**FA 21:0**

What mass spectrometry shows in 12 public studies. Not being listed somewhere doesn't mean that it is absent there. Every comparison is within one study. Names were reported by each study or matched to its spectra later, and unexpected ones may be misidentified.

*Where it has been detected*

- feces (Mus musculus)  2 studies
- basal ganglia (Mus musculus)  2 studies
- cerebellum (Mus musculus)  2 studies
- cerebral cortex (Mus musculus)  2 studies
- hippocampus (Mus musculus)  2 studies
- hypothalamus (Mus musculus)  2 studies
- medulla (Mus musculus)  2 studies
- midbrain (Mus musculus)  2 studies
- olfactory bulb (Mus musculus)  2 studies
- pons (Mus musculus)  2 studies
- thalamus (Mus musculus)  2 studies
- bulb (Allium sativum)  1 study
- fruit (Fragaria x ananassa)  1 study
- whole body (Haemonchus contortus)  1 study
- blood serum (Homo sapiens)  1 study
- mammary epithelial stem-like cells (Homo sapiens)  1 study
- leaf (Lactuca sativa)  1 study
- fruit (Malus domestica)  1 study
- brain (Mesocricetus auratus)  1 study
- adrenal gland (Mus musculus)  1 study
- brain (Mus musculus)  1 study
- brown adipose tissue (Mus musculus)  1 study
- ear skin (Mus musculus)  1 study
- kidney (Mus musculus)  1 study
- small intestine (Mus musculus)  1 study
- lung (Mus musculus)  1 study
- lung (Mus musculus with Mycobacterium tuberculosis)  1 study
- blood serum (Mus musculus)  1 study
- leaf (Ocimum basilicum)  1 study

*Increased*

- Spade vs wild type at 10 weeks, in ear skin of mice at 10 weeks of age: quantified only in Spade 10w (n=3)
- high-cellulose purified diet vs low-fiber purified diet, both with anti-PD-1, in feces of female C57BL/6J mice bearing subcutaneous tumors: 1.9x (n=6)

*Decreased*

- type 2 diabetes mellitus vs healthy control, in serum of adults: 5x (n=100)
- Fads2 knockout vs wild type, in kidney of 8-10 week old male C57BL/6J mice: 1.6x (n=3)

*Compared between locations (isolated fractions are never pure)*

- cerebellum vs cerebral cortex, both 16 weeks old, in Mus musculus: 1.6x lower (n=16)